**Rattus norvegicus Protein phosphatase 1 regulatory subunit 1B (Ppp1r1b) [Q6J4I0]**

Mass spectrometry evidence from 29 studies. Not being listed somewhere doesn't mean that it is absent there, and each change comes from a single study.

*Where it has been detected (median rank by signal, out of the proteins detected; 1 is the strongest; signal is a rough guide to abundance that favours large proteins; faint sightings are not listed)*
* nucleus accumbens [#390 of 5900 (2 studies, 220 to 560)]
* submandibular gland [#380 of 4700 (1 study)]
* cerebellar white matter [#500 of 4900 (1 study)]
* cerebellum molecular layer [#540 of 5100 (1 study)]
* cerebral cortex [#540 of 3900 (1 study)]
* visual cortex [#690 of 1900 (1 study)]
* neocortex [#940 of 3300 (1 study)]
* hippocampus [#1300 of 4800 (7 studies, 570 to 3900)]
* brain [#1000 of 2800 (6 studies, 400 to 2100)]
* RCS cells [#1300 of 3400 (1 study)]
* neurointermediate lobe of pituitary [#2300 of 7400 (2 studies, 1700 to 2900)]
* medial amygdala [#2000 of 4500 (1 study)]
* frontal cortex [#2100 of 4800 (1 study)]
* trigeminal ganglion [#2300 of 4800 (1 study)]
* spinal cord [#3000 of 6200 (3 studies, 2800 to 3400)]

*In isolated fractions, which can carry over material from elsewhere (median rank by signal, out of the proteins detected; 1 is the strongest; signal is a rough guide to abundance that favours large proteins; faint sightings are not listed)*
* striatum, membranes [#250 of 2400 (1 study)]

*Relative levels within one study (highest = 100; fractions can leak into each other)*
* brain 100, kidney 5

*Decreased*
* MCAO with 7 days reperfusion vs sham — right cerebral cortex of adult rats — 2.9× (n=4)
* MCAO with 14 days reperfusion vs sham — right cerebral cortex of adult rats — 1.9× (n=4)